Title: utp15 (U3 small nucleolar RNA-associated protein 15 homolog), Danio rerio

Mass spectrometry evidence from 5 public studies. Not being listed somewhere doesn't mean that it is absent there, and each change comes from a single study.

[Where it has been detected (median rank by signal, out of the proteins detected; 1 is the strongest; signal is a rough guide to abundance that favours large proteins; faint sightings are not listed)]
* PAC2 cells	#1800 of 6400 (1 study)
* embryo	#4000 of 7700 (1 study)
* larval trunk	#3500 of 5700 (1 study)
* liver	#3500 of 5200 (1 study)
* larva	#4200 of 6000 (1 study)

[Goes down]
* day 28 (late stationary phase) vs day 4 (early exponential phase) [zebrafish PAC2 embryonic cell line cultured cells]: 1.7x (n=3)
* day 18 (early stationary phase) vs day 7 (mid-exponential phase) [zebrafish PAC2 embryonic cell line cultured cells]: 1.7x (n=3)